## Arabidopsis thaliana Peroxidase 36 (PER36) [Q9SD46]

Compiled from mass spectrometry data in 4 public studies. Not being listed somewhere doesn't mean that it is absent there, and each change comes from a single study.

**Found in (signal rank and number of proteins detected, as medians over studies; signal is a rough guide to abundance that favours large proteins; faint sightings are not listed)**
* seed [rank 1500 of 7800 (1 study)]
* dry seed [rank 1400 of 2800 (1 study)]

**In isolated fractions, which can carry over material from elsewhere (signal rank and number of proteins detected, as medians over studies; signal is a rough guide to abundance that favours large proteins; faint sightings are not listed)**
* seed, polysomes [rank 1200 of 5300 (1 study)]
* seed, monosomes [rank 1600 of 6300 (1 study)]

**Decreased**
* seeds of Arabidopsis thaliana accession Col-0 | imbibed (48 h) vs after-ripened seeds, monosomal fraction | quantified only in Col AR mono (n=3)
* whole seedlings of Arabidopsis thaliana Col-0 grown 3 days in the dark | 72 h white light vs 0 h (etiolated) | 2.7x (n=3)
* whole seedlings of Arabidopsis thaliana Col-0 grown 3 days in the dark | 96 h white light vs 0 h (etiolated) | 6.4x (n=3)